Title: Myl1 (Myosin light chain 1/3, skeletal muscle isoform) in Mus musculus

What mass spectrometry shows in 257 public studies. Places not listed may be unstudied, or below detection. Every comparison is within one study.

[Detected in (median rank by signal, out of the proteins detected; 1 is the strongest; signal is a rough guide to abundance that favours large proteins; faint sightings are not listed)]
- gastrocnemius muscle; #4 of 2700 (7 studies, 1 to 12)
- tibialis anterior muscle; #5 of 1900 (4 studies, 3 to 7)
- plantaris muscle; #2 of 300 (1 study)
- skeletal muscle; #8 of 3000 (18 studies, middle half 5 to 23)
- muscle-tendon junction; #8 of 3400 (1 study)
- rectus femoris muscle; #10 of 2700 (1 study)
- C2C12 myotubes; #12 of 3800 (3 studies, 7 to 340)
- triceps brachii muscle; #9 of 2000 (1 study)
- diaphragm; #16 of 6100 (1 study)
- muscle; #13 of 3500 (3 studies, 6 to 29)
- extensor digitorum longus muscle; #14 of 3400 (2 studies, 12 to 16)
- quadriceps muscle; #18 of 3100 (3 studies, 4 to 22)
- back skin; #22 of 3600 (1 study)
- flexor digitorum brevis muscle; #15 of 1700 (1 study)
- soleus muscle; #26 of 3500 (8 studies, middle half 18 to 30)
- bone marrow; #58 of 5800 (2 studies, 51 to 65)
- forearm bone; #67 of 6400 (1 study)
- skeletal muscle fibers; #39 of 1500 (3 studies, 8 to 54)
- forepaw; #64 of 3500 (1 study)
- neuroblastoma tumor; #120 of 8200 (2 studies, 57 to 190)
- skin; #94 of 2600 (3 studies, 31 to 290)
- peritoneal exudate cells; #170 of 4700 (1 study)
- prostate; #150 of 3100 (2 studies, 86 to 210)
- stomach; #260 of 7700 (1 study)
- tendon; #170 of 3000 (2 studies, 26 to 310)
- subcutaneous white adipose tissue; #270 of 6100 (3 studies, 250 to 1000)
- skeletal muscle endothelial cells; #97 of 810 (1 study)
- circle of Willis; #240 of 4000 (1 study)
- cochlea; #150 of 1300 (1 study)
- muscle stem cells; #340 of 5900 (2 studies, 91 to 590)
- ear dermis; #200 of 2000 (1 study)
- BMA3.1A7 cells; #350 of 5500 (1 study)
- sciatic nerve; #380 of 6700 (4 studies, 50 to 3100)
- mammary xenograft tumor (Homo sapiens with Mus musculus); #480 of 8100 (1 study)
- astrocytes; #450 of 6200 (1 study)
- femur; #360 of 3700 (2 studies, 210 to 510)
- brown adipose tissue; #320 of 3000 (10 studies, middle half 180 to 650)
- cardiomyocytes; #460 of 5500 (3 studies, 200 to 1100)
- cecum; #420 of 4200 (1 study)
- jejunum; #620 of 7600 (2 studies, 560 to 670)
- intestinal epithelial cells; #630 of 7300 (1 study)
- carotid artery; #160 of 300 (1 study)
- J774A.1 cells; #740 of 5900 (1 study)
- colon; #640 of 4400 (4 studies, 48 to 1400)
- blood plasma; #250 of 660 (4 studies, 74 to 300)
- tail tendon; #500 of 2300 (1 study)
- microglia; #810 of 6100 (4 studies, 260 to 5300)
- fetal liver HSPCs; #640 of 3800 (1 study)
- immortalized bone marrow-derived macrophages; #750 of 4900 (2 studies, 460 to 1000)
- lung neutrophils; #730 of 3800 (1 study)
- AML cells; #910 of 5600 (1 study)
- CD4+ T cells; #1100 of 7400 (3 studies, 80 to 2500)
- peritoneal mast cells; #890 of 4700 (1 study)
- preMegE bone marrow progenitors; #860 of 4200 (1 study)
- embryo head; #1200 of 7400 (1 study)
- bone marrow inflammatory monocytes; #1100 of 6700 (1 study)
- aorta; #850 of 3600 (5 studies, 69 to 1300)
- osteoclasts; #840 of 3400 (1 study)
- adipose tissue; #1200 of 6500 (1 study)
- right atrium; #1100 of 5500 (2 studies, 370 to 1800)
- cerebrospinal fluid; #520 of 1200 (2 studies, 290 to 750)
- morula; #880 of 3300 (1 study)
- saliva; #810 of 2700 (1 study)
- left atrium; #1100 of 5300 (2 studies, 380 to 1900)
- bone marrow neutrophils; #1000 of 3700 (2 studies, 370 to 1600)
- bone marrow pro/pre-B cells; #1100 of 4200 (1 study)
- right ventricle; #1200 of 4600 (3 studies, 760 to 2100)
- heart; #1000 of 3400 (25 studies, middle half 770 to 1300)
- gonadal white adipocytes; #1600 of 7600 (1 study)
- left ventricle; #1300 of 4700 (6 studies, 58 to 1900)
- intestinal smooth muscle; #630 of 960 (1 study)
- B cells; #1600 of 6000 (1 study)
- primary myoblasts; #1500 of 5000 (2 studies, 400 to 2600)
- hepatoma cells; #2000 of 8600 (1 study)
- heart infarct border zone; #1200 of 2900 (1 study)
- synovial fluid; #980 of 2000 (1 study)
- preCFU-E bone marrow progenitors; #1500 of 4400 (1 study)
- liver; #1700 of 5000 (30 studies, middle half 900 to 2100)
- sperm; #1200 of 2700 (1 study)
- sublingual gland; #1600 of 3900 (1 study)
- subcutaneous adipose tissue; #2000 of 6200 (2 studies, 58 to 4000)
- spinal cord; #1500 of 3400 (4 studies, 830 to 3800)
- Th2 cells; #2400 of 7100 (1 study)
- dorsal root ganglion; #2500 of 7900 (3 studies, 550 to 6300)
- lung; #2400 of 6400 (8 studies, middle half 1600 to 3400)
- lineage-negative bone marrow cells; #2000 of 4000 (1 study)
- submandibular gland; #1900 of 3900 (1 study)
- heart left ventricle; #2100 of 4200 (3 studies, 1900 to 2700)
- T cells; #2500 of 6100 (1 study)
- thymus; #2900 of 7900 (2 studies, 1300 to 4500)
- retina; #2400 of 4800 (5 studies, 230 to 3100)
- visceral adipose tissue; #2700 of 6300 (2 studies, 1200 to 4300)
- cardiac outflow tract; #2900 of 6200 (1 study)
- nucleus pulposus; #2400 of 4300 (1 study)
- leukemia stem cells; #2900 of 6100 (2 studies, 670 to 5200)
- epididymal white adipose tissue; #2800 of 5500 (4 studies, 480 to 4300)
- brain; #3300 of 7100 (8 studies, middle half 2500 to 5200)
- intestinal crypts; #2800 of 4100 (1 study)
- colon (Mus musculus with Citrobacter rodentium); #3100 of 4700 (1 study)
- tenocytes; #3600 of 6200 (1 study)
- hypothalamus; #3600 of 6300 (1 study)
- neural retina; #3400 of 5300 (1 study)
- CD8+ T cells; #4000 of 7100 (3 studies, 260 to 4600)
- kidney; #3900 of 6700 (3 studies, 1600 to 3900)

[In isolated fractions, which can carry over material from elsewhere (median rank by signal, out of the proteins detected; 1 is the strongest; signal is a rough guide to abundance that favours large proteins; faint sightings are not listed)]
- skeletal muscle, myofibrillar fraction; #4 of 1100 (1 study)
- skeletal muscle, insoluble fraction; #14 of 1800 (1 study)
- triceps brachii muscle, soluble fraction; #10 of 720 (1 study)
- skeletal muscle, soluble fraction; #21 of 3100 (1 study)
- triceps brachii muscle, myofibrillar fraction; #12 of 460 (1 study)
- skeletal muscle, cytosol; #27 of 1500 (1 study)
- lung, nuclear extract; #150 of 7400 (1 study)
- tail tendon, soluble fraction; #93 of 2600 (1 study)
- prostate dorsolateral lobe, extracellular matrix; #98 of 1200 (1 study)
- skeletal muscle, integral membranes; #110 of 1100 (1 study)
- brain microvessels, microvascular fragments; #390 of 9100 (1 study)
- brown adipose tissue, mitochondria; #230 of 2900 (2 studies, 220 to 230)
- C2C12 myotubes, culture medium; #150 of 1200 (1 study)
- bone marrow, cytoplasm; #560 of 7300 (1 study)
- tail tendon, high salt/SDS extract; #240 of 1100 (1 study)
- spinal cord, insoluble fraction; #510 of 3800 (1 study)
- skeletal muscle, mitochondria; #290 of 1000 (1 study)
- liver, membranes; #580 of 3500 (1 study)
- gastrocnemius muscle, soluble fraction; #730 of 4300 (1 study)
- liver, pericentric heterochromatin; #520 of 2100 (1 study)
- bone marrow neutrophils, neutrophil extracellular traps; #790 of 4600 (1 study)
- astrocytes, culture medium; #680 of 3400 (1 study)
- bone marrow, membranes; #1400 of 8500 (1 study)
- gonadal white adipocytes, culture medium; #1500 of 6900 (1 study)
- heart, membranes; #1300 of 4900 (1 study)

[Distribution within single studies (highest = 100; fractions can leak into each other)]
- right atrium 100, left atrium 99, left ventricle 8, right ventricle 7
- skeletal muscle 100, heart 4, lung 4, kidney 3, down to spleen 3
- skeletal muscle 100, muscle-tendon junction 65, tendon 22
- skeletal muscle 100, heart 1, subcutaneous white adipose tissue 1, bone marrow 1, down to brain 1

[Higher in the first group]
- DTT/ACN-treated serum of adult male DBA/2 mice | malaria-associated ARDS at 7 days post-infection vs uninfected control | quantified only in ARDS 7 dpi (n=4)
- C2C12 mouse myoblast cultures | myotubes (72-96 h of differentiation) vs myoblasts (0-24 h of differentiation) | 9.3× (n=2)
- conditioned serum-free medium of differentiated C2C12 myotubes | insulin (10 nM, 6 h) vs untreated | 1.9× (n=5)
- heart tissue of mice | heterozygous Chchd10 mutant knock-in vs wild type | 4.5× (n=4)
- heart tissue of adult mice | transverse aortic constriction (7 days) vs sham surgery (7 days) | 2.1× (n=4)
- hearts of mice | AAV wild-type Rbm20 vs PBS, in wild-type mice | 3.6× (n=4)
- hearts of mice | Rbm20-R636Q homozygous (DCM) vs wild type, both given PBS | 5.3× (n=4)
- heart of mice fed regular chow or nicotinamide riboside chow | Taz knockout vs wild type, both on regular chow | 2× (n=6)
- kidney of mice with hepatocyte-specific Uox deletion and control mice | liver-specific Uox knockout vs control | 2.4× (n=6)
- left ventricle of male C57BL/6J mice | old (20 months) vs young (3 months) | 2.1× (n=5)
- left ventricle of adult mice | high-fat diet and L-NAME vs standard chow diet | 1.8× (n=5)
- left ventricle of adult mice | high-fat diet, L-NAME and chronic hypoxia vs standard chow diet | 2× (n=5)
- liver of mice | liver-specific Lonp1 knockout vs wild type | 2.6× (n=3)
- CD11b-positive microglia isolated from cerebrum of mice | APP NL-G-F knock-in vs wild type, 12 months old | 1.6× (n=3)
- primary myoblasts isolated from mouse gastrocnemius muscle and expanded in culture | ERK inhibitor (24 h) vs DMSO | 10× (n=3)
- right ventricle of male C57BL/6J mice | old (20 months) vs young (3 months) | 1.7× (n=5)
- right ventricle of adult mice | high-fat diet, L-NAME and chronic hypoxia vs standard chow diet | 1.9× (n=4)
- right ventricle of adult mice | chronic hypoxia vs standard chow diet (normoxia) | 2× (n=4)
- ventricular septum of male C57BL/6J mice | old (20 months) vs young (3 months) | 2× (n=5)

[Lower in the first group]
- primary B cells from mouse lymph nodes, activated in culture | LPS + IL-4 stimulation vs naive | 4.9× (n=3)
- primary B cells from mouse lymph nodes | activated vs naive | 2.8× (n=3)
- B cells purified from lymph nodes of adult C57BL/6 mice | anti-CD40 (40 h) vs naive | 2.5× (n=3)
- B cells purified from lymph nodes of adult C57BL/6 mice | anti-IgM (40 h) vs naive | quantified only in naive (n=3)
- B cells purified from lymph nodes of adult C57BL/6 mice | anti-IgM + anti-CD40 (40 h) vs naive | quantified only in naive (n=3)
- B cells purified from lymph nodes of adult C57BL/6 mice | anti-IgM + anti-CD40 + IL-4 (40 h) vs naive | quantified only in naive (n=3)
- C2C12 mouse myotubes | T-cadherin siRNA vs control siRNA | 1.6× (n=4)
- gastrocnemius muscle of adult male mice | COX10 knockout vs wild type | 2.1× (n=3)
- lung of adult C57BL/6J mice | bleomycin (21 days) vs PBS, in wild type | 1.5× (n=3)
- primary hepatocytes isolated from liver of adult male C57BL/6NTac mice and 2D-cultured vs liver of adult male C57BL/6NTac mice | 24 h 2D culture of primary hepatocytes vs whole liver | 3.2× (n=8)

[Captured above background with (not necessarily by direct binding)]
- streptavidin pull-downs of V5-FZD4-BioID from mouse bEnd.3 brain endothelial cells vs streptavidin pull-downs of GFP-BioID from mouse bEnd.3 brain endothelial cells | FZD4-BioID pull-down vs GFP-BioID pull-down | quantified only in FZD4 bait (n=2)
- streptavidin pull-downs with biotinylated RNA oligonucleotides from lysate of mouse NSC-34 cells | Biotin-pd7SK pull-down vs scrambled Biotin-scr control | quantified only in 7SK pull-down (n=3)

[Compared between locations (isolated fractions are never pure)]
- Mus musculus | heart vs skeletal muscle | 21× lower (n=4)
- heart tissue of mice | left atrium vs left ventricle | 11× higher (n=3)
- Mus musculus | sorted mast cells vs total peritoneal exudate cells | 3× lower (n=6)
- myosin-heavy-chain-immunolabeled, laser-microdissected skeletal muscle fibers from soleus and tibialis anterior of wild-type mice | type IIb vs type I fibers | 3.1× higher (n=15)
- myosin-heavy-chain-immunolabeled, laser-microdissected skeletal muscle fibers from soleus and tibialis anterior of wild-type mice | type IIx vs type I fibers | 1.9× higher (n=13)
- soleus muscle of mice, dissected into parts | tendon vs central muscle | 4.3× lower (n=4)
- soleus muscle of mice, dissected into parts | tendon vs muscle-tendon junction | 3.2× lower (n=4)

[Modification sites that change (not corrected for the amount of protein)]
- K118 ubiquitylation (GlyGly on lysine) (P05977): tibialis anterior muscle of adult C57BL/6 mice electroporated with plasmid | MuRF1 overexpression vs empty vector control | 1.6× higher (n=4)
- K183 ubiquitylation (GlyGly on lysine) (P05977): tibialis anterior muscle of adult C57BL/6 mice electroporated with plasmid | MuRF1 overexpression vs empty vector control | 2.1× higher (n=4)
- K26 ubiquitylation (GlyGly on lysine) (P05977): tibialis anterior muscle of adult C57BL/6 mice electroporated with plasmid | MuRF1 overexpression vs empty vector control | 1.6× lower (n=4)
- K38 ubiquitylation (GlyGly on lysine) (P05977): tibialis anterior muscle of adult C57BL/6 mice electroporated with plasmid | MuRF1 overexpression vs empty vector control | 2.3× higher (n=4)
- K43 ubiquitylation (GlyGly on lysine) (P05977): tibialis anterior muscle of adult C57BL/6 mice electroporated with plasmid | MuRF1 overexpression vs empty vector control | 1.6× higher (n=4)